TG 18:3_42:5

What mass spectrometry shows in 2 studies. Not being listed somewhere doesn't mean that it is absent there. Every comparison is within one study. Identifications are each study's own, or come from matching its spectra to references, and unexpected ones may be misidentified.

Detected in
• liver (Mus musculus)  1 study
• liver tumor (Mus musculus)  1 study

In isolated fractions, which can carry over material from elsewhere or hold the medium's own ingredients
• SH-SY5Y cells, endolysosomes (Homo sapiens)  1 study

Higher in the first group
• hepatocellular carcinoma tumor tissue of adult male C57BL/6N mice vs liver of adult male C57BL/6N mice | tumor vs adjacent liver, high fat diet with diethylnitrosamine | 3.5× (n=4)